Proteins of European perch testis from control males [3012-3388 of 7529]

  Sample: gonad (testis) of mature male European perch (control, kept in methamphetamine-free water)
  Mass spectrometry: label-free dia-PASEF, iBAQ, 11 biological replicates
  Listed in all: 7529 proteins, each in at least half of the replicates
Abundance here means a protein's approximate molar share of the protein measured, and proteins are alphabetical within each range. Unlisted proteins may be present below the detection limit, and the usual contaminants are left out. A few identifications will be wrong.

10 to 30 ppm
  protein-tyrosine-phosphatase (A0A484BYU3)
  DH domain-containing protein (A0A484C0M2)
  Heat shock 70 kDa protein 14 (A0A484C0R1)
  C1q domain-containing protein (A0A484C1C2)
  Janus kinase and microtubule-interacting protein C-terminal domain-containing protein (A0A484C1T9)
  Xylose isomerase-like TIM barrel domain-containing protein (A0A484C3E5)
  Autophagy-related protein 13 (A0A484C5J5)
  Thymopoietin a (A0A484C5V9)
  Wiskott-Aldrich syndrome protein family member (A0A484C677)
  Centrosomal protein of 131 kDa (A0A484C6S2)
  E3 ubiquitin-protein ligase TRIM39-like (A0A484C6V6)
  DH domain-containing protein (A0A484C7D2)
  Heat shock 70 kDa protein 12B (A0A484C7F7)
  Transcriptional adapter (A0A484C8G8)
  Photoreceptor cilium actin regulator (A0A484CAF4)
  PDZ domain-containing protein (A0A484CAF7)
  Transmembrane protein 214 (A0A484CAK4)
  Serine/threonine-protein kinase (A0A484CAW2)
  BZIP domain-containing protein (A0A484CAW8)
  Spermatogenesis-associated protein 7 homolog (A0A484CBG1)
  glycogenin glucosyltransferase (A0A484CDA7)
  RGS domain-containing protein (A0A484CDD9)
  RNA binding protein fox-1 homolog (A0A484CF91)
  CSD domain-containing protein (A0A484CF93)
  Zinc finger protein 292b (A0A484CGF1)
  Homeobox domain-containing protein (A0A484CH63)
  NudC domain-containing protein 1 (A0A484CJ84)
  EF-hand domain-containing protein (A0A484CJ95)
  G-protein coupled receptors family 3 profile domain-containing protein (A0A484CJS8)
  Zinc fingers and homeoboxes protein 1 (A0A484CJT4)
  Uncharacterized protein (A0A484CK17)
  AXH domain-containing protein (A0A484CK80)
  WH1 domain-containing protein (A0A484CKM7)
  3-oxoacyl-[acyl-carrier-protein] synthase (A0A484CKS7)
  ABC transporter domain-containing protein (A0A484CKV9)
  LIM zinc-binding domain-containing protein (A0A484CLI1)
  Spectrin beta chain (A0A484CML6)
  Protein FAM53C (A0A484CMY0)
  Ubiquitin-like protease family profile domain-containing protein (A0A484CQJ0)
  CTP synthase (A0A484CQR3)
  MHD domain-containing protein (A0A484CR56)
  Protein odr-4 homolog (A0A484CRH9)
  Potassium channel voltage dependent KCNQ C-terminal domain-containing protein (A0A484CRU6)
  Potassium channel domain-containing protein (A0A484CRY9)
  Gamma-aminobutyric acid receptor subunit alpha-1 (A0A484CSW2)
  Large ribosomal subunit protein uL22m (A0A484CTA7)
  Anoctamin (A0A484CTK5)
  Kinesin-like protein (A0A484CU71)
  Coatomer subunit alpha (A0A484CUF2)
  Interleukin-1 receptor accessory protein-like 1 (A0A484CV16)
  Collagen alpha-2(V) chain (A0A484CW52)
  Tripartite motif-containing protein 54 (A0A484CWD0)
  Ligand of numb-protein X 2b (A0A484CX48)
  Palmitoyltransferase (A0A484CXE6)
  Homeobox domain-containing protein (A0A484CYC3)
  Centrosome and spindle pole-associated protein 1-like (A0A484CYZ4)
  Bicaudal D homolog 1a (A0A484D367)
  DAGKc domain-containing protein (A0A484D3E9)
  Uncharacterized protein (A0A484D4K8)
  SEC7 domain-containing protein (A0A484D4W0)
  glycine hydroxymethyltransferase (A0A484D612)
  C2H2-type domain-containing protein (A0A484D703)
  AH domain-containing protein (A0A484D7Z7)
  Rad21/Rec8-like protein N-terminal domain-containing protein (A0A484D8A2)
  Protein kinase domain-containing protein (A0A484D8L7)
  Ribosomal RNA small subunit methyltransferase NEP1 (A0A484D8P9)
  Little elongation complex subunit 1 (A0A484D9Q5)
  Protein prenyltransferase alpha subunit repeat-containing protein 1 (A0A484DA52)
  Valine--tRNA ligase (A0A484DAL4)
  SH2 domain-containing protein (A0A484DCH6)
  Fibronectin type-III domain-containing protein (A0A484DCT3)
  Ubiquinol-cytochrome c chaperone domain-containing protein (A0A484DD73)
  Endonuclease (A0A484DD77)
  Tubby C-terminal domain-containing protein (A0A484DEH0)
  GPAT/DHAPAT C-terminal domain-containing protein (A0A484DEH1)
  Ig-like domain-containing protein (A0A484DFD5)
  FHA domain-containing protein (A0A484DGT2)
  Testis-expressed protein 26 (A0A484DHB0)
  Peptidase metallopeptidase domain-containing protein (A0A484DHR5)
  Angiogenic factor with G patch and FHA domains 1 (A0A484DI09)
  Uncharacterized protein (A0A484DI52)
  Frizzled-4 (A0A484DIK8)
  Ribosome receptor lysine/proline rich domain-containing protein (A0A484DJB4)
  Leucine-rich repeat and fibronectin type-III domain-containing protein 3 (A0A484DJF7)
  GH84 domain-containing protein (A0A484DLI2)
  UBC core domain-containing protein (A0A484DM02)
  Neurogenic mastermind-like N-terminal domain-containing protein (A0A484DM58)
  RRM domain-containing protein (A0A484DNF4)
  WH2 domain-containing protein (A0A484DQ90)
  C2H2-type domain-containing protein (A0A484DRE8)
  threonine--tRNA ligase (A0A484DRI5)
  Chloride intracellular channel protein (A0A6A5DM21)
  FAM69 protein-kinase domain-containing protein (A0A6A5DNK0)
  Kinesin-like protein (A0A6A5DQQ1)
  K Homology domain-containing protein (A0A6A5DR65)
  Regulator of G-protein signaling 7 (A0A6A5DRG6)
  LRRCT domain-containing protein (A0A6A5DSR3)
  Crk-like protein (A0A6A5DTK5)
  V-type proton ATPase subunit a (A0A6A5DU14)
  L-2-hydroxyglutarate dehydrogenase, mitochondrial (A0A6A5DXQ6)
  Perilipin (A0A6A5DXU6)
  BED-type domain-containing protein (A0A6A5DXZ0)
  Uncharacterized protein (A0A6A5DYH2)
  BUB1 N-terminal domain-containing protein (A0A6A5DYH4)
  PWI domain-containing protein (A0A6A5DYL0)
  AH domain-containing protein (A0A6A5DYP9)
  Gap junction protein (A0A6A5E1C2)
  Exportin-1/Importin-beta-like domain-containing protein (A0A6A5E1L0)
  Tripartite motif-containing protein 54 (A0A6A5E1U2)
  GPI inositol-deacylase (A0A6A5E230)
  Serine/threonine-protein kinase RIO3 (A0A6A5E2L8)
  Uncharacterized protein (A0A6A5E3N9)
  HTH La-type RNA-binding domain-containing protein (A0A6A5E476)
  t-SNARE coiled-coil homology domain-containing protein (A0A6A5E4E2)
  Exocyst complex component 7 (A0A6A5E5N2)
  Angiotensin-converting enzyme (A0A6A5E621)
  Kelch domain-containing protein 1 (A0A6A5E6Q5)
  C2H2-type domain-containing protein (A0A6A5E6X4)
  ADP-ribosylation factor-like protein 3 (A0A6A5E6Y4)
  Paralemmin-1 (A0A6A5E7G2)
  Runt-related transcription factor (A0A6A5E7Y8)
  FinTRIM family, member 82 (A0A6A5E888)
  Dystrobrevin (A0A6A5E8G4)
  Protein kinase domain-containing protein (A0A6A5E8X2)
  Uncharacterized protein (A0A6A5E974)
  Resistance to inhibitors of cholinesterase protein 3 N-terminal domain-containing protein (A0A6A5E9H1)
  Cyclic nucleotide-binding domain-containing protein (A0A6A5E9L7)
  Zinc finger and BTB domain-containing protein 7A (A0A6A5E9N6)
  Centrosomal protein of 112 kDa (A0A6A5E9Y6)
  P/Homo B domain-containing protein (A0A6A5EA18)
  Serine/threonine-protein phosphatase (A0A6A5EA75)
  Importin N-terminal domain-containing protein (A0A6A5EAF3)
  Plakophilin 3 (A0A6A5EC54)
  Major facilitator superfamily (MFS) profile domain-containing protein (A0A6A5ECT8)
  Rho-GAP domain-containing protein (A0A6A5EEA6)
  Secretagogin (A0A6A5EEE3)
  Cerebellar degeneration-related protein 2-like (A0A6A5EEK7)
  C2H2-type domain-containing protein (A0A6A5EEQ1)
  Prenylcysteine oxidase 1 (A0A6A5EF32)
  KH homology domain-containing protein 4 (A0A6A5EF98)
  LIM zinc-binding domain-containing protein (A0A6A5EFW3)
  Homeobox domain-containing protein (A0A6A5EG83)
  PHD-type domain-containing protein (A0A6A5EGJ8)
  Vacuolar protein sorting-associated protein 72 homolog (A0A6A5EGX1)
  UBA domain-containing protein (A0A6A5EH27)
  Gamma-aminobutyric acid receptor subunit gamma-2 (A0A6A5EH40)
  IF rod domain-containing protein (A0A6A5EH96)
  IPT/TIG domain-containing protein (A0A6A5EHA1)
  Proteasome subunit beta (A0A6A5EHT0)
  Angiotensinogen (A0A6A5EHV8)
  DUF4585 domain-containing protein (A0A6A5EI82)
  Ceramide transfer protein (A0A6A5EIB1)
  Family with sequence similarity 222 member Ba (A0A6A5EIU8)
  Alpha-2B adrenergic receptor (A0A6A5EJ76)
  Actin-binding LIM protein 3 (A0A6A5EJA1)
  AAA+ ATPase domain-containing protein (A0A6A5EJB7)
  Ras-associating and dilute domain-containing protein (A0A6A5EJT9)
  RRM domain-containing protein (A0A6A5EJW9)
  ATP-dependent (S)-NAD(P)H-hydrate dehydratase (A0A6A5EK70)
  RRM domain-containing protein (A0A6A5ELC8)
  Kinesin motor domain-containing protein (A0A6A5ELV2)
  Outer dense fiber protein 2 (A0A6A5EMT0)
  PB1 domain-containing protein (A0A6A5EP35)
  Interferon regulatory factor 2-binding protein 1 & 2 zinc finger domain-containing protein (A0A6A5EPG3)
  Ig-like domain-containing protein (A0A6A5EQ21)
  PX domain-containing protein (A0A6A5EQM4)
  Importin subunit alpha (A0A6A5ERA1)
  non-specific serine/threonine protein kinase (A0A6A5ERA3)
  Catenin delta-1 (A0A6A5ERQ6)
  55 kDa erythrocyte membrane protein (A0A6A5ES33)
  Interphotoreceptor matrix proteoglycan 1 (A0A6A5ESA8)
  Uncharacterized protein (A0A6A5ESF6)
  ENTH domain-containing protein (A0A6A5ETE3)
  RNA polymerase II subunit M (A0A6A5ETI5)
  Glycylpeptide N-tetradecanoyltransferase (A0A6A5EUV5)
  Tantalus-like domain-containing protein (A0A6A5EUZ3)
  adenylate cyclase (A0A6A5EV42)
  C2 domain-containing protein (A0A6A5EVR9)
  Obg-like ATPase 1 (A0A6A5EW29)
  Metastasis-associated protein MTA2 (A0A6A5EWB5)
  T-box domain-containing protein (A0A6A5EX23)
  Amidase domain-containing protein (A0A6A5EX55)
  BRISC and BRCA1-A complex member 1 (A0A6A5EXF3)
  C2H2-type domain-containing protein (A0A6A5EXW4)
  non-specific serine/threonine protein kinase (A0A6A5EY48)
  Inactive rhomboid protein (A0A6A5EYL3)
  Protein argonaute-2 (A0A6A5EZ49)
  GATA-type domain-containing protein (A0A6A5EZB2)
  IQ domain-containing protein E (A0A6A5EZX7)
  Calponin-homology (CH) domain-containing protein (A0A6A5F079)
  Ig-like domain-containing protein (A0A6A5F081)
  Protein FAM189B (A0A6A5F0S9)
  TIR domain-containing protein (A0A6A5F1Q0)
  Mitochondrial import inner membrane translocase subunit TIM44 (A0A6A5F2D9)
  Transcription factor E2-alpha (A0A6A5F2Y3)
  Contactin-associated protein-like 4 (A0A6A5F3C5)
  NAD(+) kinase (A0A6A5F415)
  PX domain-containing protein (A0A6A5F4R0)
  E3 ubiquitin-protein ligase SH3RF1 (A0A6A5F567)
  AT-rich interactive domain-containing protein 3 (A0A6A5F590)
  Tudor domain-containing protein 5 (A0A6A5F5C4)
  SOWAHA-C winged helix-turn-helix domain-containing protein (A0A6A5F5D0)
  C2H2-type domain-containing protein (A0A6A5F5F1)
  non-specific serine/threonine protein kinase (A0A6A5F6V0)
  PDZ domain-containing protein (A0A6A5F7Z7)
  Actin filament-associated protein 1-like 1 (A0A6A5F8S5)
  Clusterin-associated protein 1 (A0A6A5F901)
  Cadherin domain-containing protein (A0A6A5F9R6)
  Solute carrier family 23 member 2 (A0A6A5FAY6)
  RRM domain-containing protein (A0A6A5FC11)
  Flavin-containing monooxygenase (A0A6A5FD14)
  DH domain-containing protein (A0A6A5FD69)
  Leucine-rich repeat and immunoglobulin-like domain-containing nogo receptor-interacting protein 1 (A0A6A5FE41)
  Serpin H1 (A0A6A5FEJ3)
  Voltage-gated potassium channel subunit beta-1 (A0A6A5FEN9)
  Tubulin--tyrosine ligase-like protein 9 (A0A6A5FFL7)
  OCEL domain-containing protein (A0A6A5FH88)
  Small conductance calcium-activated potassium channel protein 3 (A0A6A5FHG3)
  Sodium/potassium-transporting ATPase subunit alpha (A0A6A5FHU2)
  FCP1 homology domain-containing protein (A0A6A5FI88)
  Sema domain-containing protein (A0A6A5FIM1)
  Protein tweety homolog (A0A6A5FJ09)
  RING-type E3 ubiquitin transferase (A0A6A5FJM9)
  WSC domain-containing protein (A0A6A5FK07)
  selenide, water dikinase (A0A6A5FK29)
  DNA/pantothenate metabolism flavoprotein C-terminal domain-containing protein (A0A6A5FK94)
  AMP deaminase (A0A6A5FKA2)
  Pre-mRNA-splicing factor SPF27 (A0A6A5FKD4)
  Kinesin-like protein (A0A6A5FKL0)
  VWFA domain-containing protein (A0A6A5FL20)
  Integrator complex subunit 11 (A0A6A5FLQ6)
  Homeobox domain-containing protein (A0A6A5FLX0)
  Acylamino-acid-releasing enzyme (A0A6A5FMU1)
  MAM domain-containing glycosylphosphatidylinositol anchor protein 1 (A0A6A5FNF4)
  Nuclear factor 1 (A0A6A5FNV9)
  IF rod domain-containing protein (A0A6A5FPU8)
  VASt domain-containing protein (A0A6A5FPZ4)
  Vacuolar protein sorting-associated protein 35 (A0A6A5FQ91)
  Transmembrane channel-like protein (A0A6A5FQU4)
  SH3 domain-containing protein (A0A6A5FRX5)
  Catenin (cadherin-associated protein), delta 1 (A0A6A5FSH3)
  Thioredoxin domain-containing protein (A0A6A5FSL8)
  PIPK domain-containing protein (A0A6A5FSP6)
  SAM domain-containing protein (EPR50_G00002880)
  [histone H4]-N-methyl-L-lysine20 N-methyltransferase KMT5B (EPR50_G00008700)
  RRM domain-containing protein (EPR50_G00010660)
  4-hydroxy-2-oxoglutarate aldolase, mitochondrial (EPR50_G00011450)
  IRS-type PTB domain-containing protein (EPR50_G00019570)
  BZIP domain-containing protein (EPR50_G00019790)
  Sodium channel and clathrin linker 1 (EPR50_G00020970)
  CMP/dCMP-type deaminase domain-containing protein (EPR50_G00021600)
  Collagen IV NC1 domain-containing protein (EPR50_G00031870)
  N-acylethanolamine-hydrolyzing acid amidase (EPR50_G00044090)
  C1q domain-containing protein (EPR50_G00045030)
  Annexin (EPR50_G00056710)
  Collagen alpha-1(XXVIII) chain (EPR50_G00060060)
  LNR domain-containing protein (EPR50_G00060310)
  Vps72/YL1 C-terminal domain-containing protein (EPR50_G00065150)
  Kinesin-like protein (EPR50_G00065460)
  NAC-A/B domain-containing protein (EPR50_G00074040)
  TPX2 C-terminal domain-containing protein (EPR50_G00081260)
  Protein kinase domain-containing protein (EPR50_G00081560)
  Uncharacterized protein (EPR50_G00085300)
  Proline-rich protein 5-like (EPR50_G00092710)
  Radial spoke head component 4A (EPR50_G00095320)
  PDZ domain-containing protein (EPR50_G00103570)
  Uridine 5'-monophosphate synthase (EPR50_G00120280)
  Collagen IV NC1 domain-containing protein (EPR50_G00122780)
  Sushi domain-containing protein (EPR50_G00128600)
  RING-CH-type domain-containing protein (EPR50_G00132240)
  Cytoskeleton-associated protein 2 C-terminal domain-containing protein (EPR50_G00134700)
  Serine hydroxymethyltransferase, cytosolic (EPR50_G00154810)
  J domain-containing protein (EPR50_G00157670)
  Potassium voltage-gated channel subfamily KQT member 5 (EPR50_G00181080)
  Translin-associated factor X-interacting protein 1 N-terminal domain-containing protein (EPR50_G00182380)
  C2H2-type domain-containing protein (EPR50_G00182670)
  HELP domain-containing protein (EPR50_G00182970)
  GDNF-inducible zinc finger protein 1 (EPR50_G00186090)
  Uncharacterized protein (EPR50_G00186240)
  Extracellular Endonuclease subunit A domain-containing protein (EPR50_G00189590)
  Protein arginine methyltransferase NDUFAF7 (EPR50_G00191800)
  Homeobox domain-containing protein (EPR50_G00191860)
  RecA family profile 1 domain-containing protein (EPR50_G00192590)
  PH domain-containing protein (EPR50_G00195010)
  Calpain-1 catalytic subunit (EPR50_G00196020)
  Uncharacterized protein (EPR50_G00204740)
  Tonsoku-like protein (EPR50_G00205250)
  PWI domain-containing protein (EPR50_G00208270)
  IF rod domain-containing protein (EPR50_G00219320)
  PDZ domain-containing protein (EPR50_G00222070)
  Molecule interacting with CasL protein 1 (EPR50_G00228260)
  Uncharacterized protein (EPR50_G00244350)
  G-protein coupled receptors family 3 profile domain-containing protein (PFLUV_G00002670)
  Ig-like domain-containing protein (PFLUV_G00002840)
  VWFA domain-containing protein (PFLUV_G00006880)
  ATF7-interacting protein protein binding domain-containing protein (PFLUV_G00008350)
  RING-type domain-containing protein (PFLUV_G00012810)
  Axin 2 (PFLUV_G00012930)
  NACHT domain-containing protein (PFLUV_G00014900)
  B30.2/SPRY domain-containing protein (PFLUV_G00015320)
  VIT domain-containing protein (PFLUV_G00019690)
  cGMP-inhibited 3',5'-cyclic phosphodiesterase A (PFLUV_G00021670)
  Abhydrolase domain containing 15a (PFLUV_G00021680)
  Aryl-hydrocarbon-interacting protein-like 1 (PFLUV_G00021690)
  EF-hand domain-containing protein (PFLUV_G00025620)
  Trehalase (PFLUV_G00026900)
  FYVE-type domain-containing protein (PFLUV_G00028000)
  SEFIR domain-containing protein (PFLUV_G00038360)
  VWFA domain-containing protein (PFLUV_G00044820)
  Zinc finger piccolo-type domain-containing protein (PFLUV_G00044870)
  Mig-6 domain-containing protein (PFLUV_G00046350)
  SET domain-containing protein (PFLUV_G00050050)
  C3H1-type domain-containing protein (PFLUV_G00050520)
  Myb/SANT-like DNA-binding domain-containing protein (PFLUV_G00052580)
  Immunoglobulin superfamily member 22 (PFLUV_G00055800)
  Immunoglobulin subtype domain-containing protein (PFLUV_G00064670)
  Tankyrase 1-binding protein C-terminal domain-containing protein (PFLUV_G00068250)
  Inositol polyphosphate-related phosphatase domain-containing protein (PFLUV_G00070710)
  protein-serine/threonine phosphatase (PFLUV_G00072620)
  Uncharacterized protein (PFLUV_G00075950)
  Tetratricopeptide repeat domain 28 (PFLUV_G00076720)
  THAP-type domain-containing protein (PFLUV_G00093080)
  AAA+ ATPase domain-containing protein (PFLUV_G00094090)
  C2H2-type domain-containing protein (PFLUV_G00099550)
  Ran-binding protein 10 (PFLUV_G00102800)
  C-type lectin domain-containing protein (PFLUV_G00105530)
  Tetratricopeptide SHNi-TPR domain-containing protein (PFLUV_G00107460)
  Peptidase S1 domain-containing protein (PFLUV_G00112170)
  Laminin G domain-containing protein (PFLUV_G00114780)
  Protein FAM198B (PFLUV_G00126390)
  Band 3 cytoplasmic domain-containing protein (PFLUV_G00127910)
  C2H2-type domain-containing protein (PFLUV_G00128820)
  Uncharacterized protein (PFLUV_G00131100)
  Uncharacterized protein (PFLUV_G00136310)
  G-protein coupled receptors family 1 profile domain-containing protein (PFLUV_G00137470)
  Zinc finger PHD-type domain-containing protein (PFLUV_G00139760)
  Rab-GAP TBC domain-containing protein (PFLUV_G00147400)
  Uncharacterized protein (PFLUV_G00148490)
  Coenzyme Q-binding protein COQ10 homolog B, mitochondrial (PFLUV_G00149450)
  PAW domain-containing protein (PFLUV_G00151620)
  GATA-type domain-containing protein (PFLUV_G00156590)
  Gap junction protein (PFLUV_G00159060)
  dual-specificity kinase (PFLUV_G00166730)
  RING-type domain-containing protein (PFLUV_G00170290)
  Uncharacterized protein (PFLUV_G00171830)
  BTB domain-containing protein (PFLUV_G00180750)
  Myosin tail domain-containing protein (PFLUV_G00181060)
  AIG1-type G domain-containing protein (PFLUV_G00184110)
  Uncharacterized protein (PFLUV_G00188000)
  Endosialin (PFLUV_G00190030)
  Uncharacterized protein (PFLUV_G00190600)
  SLAIN motif-containing protein-like (PFLUV_G00193470)
  Calponin-homology (CH) domain-containing protein (PFLUV_G00194810)
  Uncharacterized protein (PFLUV_G00198150)
  Fructose-1,6-bisphosphatase 1 (PFLUV_G00204270)
  formate--tetrahydrofolate ligase (PFLUV_G00213770)
  Scavenger receptor class A member 3 (PFLUV_G00215510)
  Graves disease carrier protein (PFLUV_G00223150)
  Ribosome receptor lysine/proline rich domain-containing protein (PFLUV_G00224910)
  Polycomb group protein ASXL2 (PFLUV_G00230790)
  tRNA (adenine(58)-N(1))-methyltransferase (PFLUV_G00236460)
  Telomere length regulation protein TEL2 homolog (PFLUV_G00244700)
  Myosin tail domain-containing protein (PFLUV_G00248190)
  Microtubule-associated protein (PFLUV_G00250310)
  C-type lectin domain-containing protein (PFLUV_G00252240)
  MLLT10 histone lysine methyltransferase DOT1L cofactor (PFLUV_G00254970)
  Amyloid beta A4 precursor protein-binding family B member 1-interacting protein (PFLUV_G00257980)
  SH3 domain-containing protein (PFLUV_G00258190)
  phenylalanine--tRNA ligase (PFLUV_G00259380)
  RanBD1 domain-containing protein (PFLUV_G00260710)
  SH3 and multiple ankyrin repeat domains protein 3 (PFLUV_G00261640)
  Thioredoxin domain-containing protein (PFLUV_G00270840)
  Gastrin/cholecystokinin type B receptor (PFLUV_G00271000)
  Centromere protein L (PFLUV_G00272270)
  Transmembrane protein 237B (PFLUV_G00276550)
  Ubiquitin-like protease family profile domain-containing protein (PFLUV_G00277270)
  Zinc finger protein 503 (znf503)